# DRG2 Developmentally regulated GTP binding protein 2, Equus caballus [A0A9L0RJI9]

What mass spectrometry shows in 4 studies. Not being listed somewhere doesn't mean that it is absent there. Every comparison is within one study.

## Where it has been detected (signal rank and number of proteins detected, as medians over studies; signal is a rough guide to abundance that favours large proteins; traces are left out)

• articular cartilage [#1400 of 3000 (1 study)]
• myofibroblasts [#2200 of 3200 (1 study)]
• left atrium [#2600 of 4500 (1 study)]
• right atrium [#2700 of 4800 (1 study)]
• right ventricle [#2700 of 4600 (1 study)]
• deep digital flexor tendon [#2600 of 3900 (1 study)]
• common digital extensor tendon [#2600 of 3800 (1 study)]
• superficial digital flexor tendon [#2900 of 4600 (1 study)]
• left ventricle [#3000 of 4500 (1 study)]